## WBP2NL – GRAM domain-containing protein, Gallus gallus

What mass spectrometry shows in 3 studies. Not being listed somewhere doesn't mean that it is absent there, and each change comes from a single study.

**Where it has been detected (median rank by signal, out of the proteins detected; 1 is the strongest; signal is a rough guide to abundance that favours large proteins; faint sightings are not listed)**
• brain	no. 2100 of 6300 (1 study)
• DT40 cells	no. 3500 of 6100 (1 study)

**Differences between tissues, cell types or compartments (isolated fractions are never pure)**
• migrasomes (collagen) vs cell body [Gallus gallus embryo cells]: 1.5x higher (n=3)